pdhA (Pyruvate dehydrogenase E1 component subunit alpha), Flavobacterium johnsoniae

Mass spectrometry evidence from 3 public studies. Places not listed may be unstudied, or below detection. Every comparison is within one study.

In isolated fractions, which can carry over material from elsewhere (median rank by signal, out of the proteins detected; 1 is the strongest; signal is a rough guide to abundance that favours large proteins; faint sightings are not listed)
  cultured cells, soluble fraction  #120 of 2400 (1 study)
  cultured cells, membranes  #140 of 1700 (2 studies, 65 to 220)
  cultured cells, culture medium  #130 of 1200 (1 study)
  cultured cells, outer membrane  #240 of 1800 (1 study)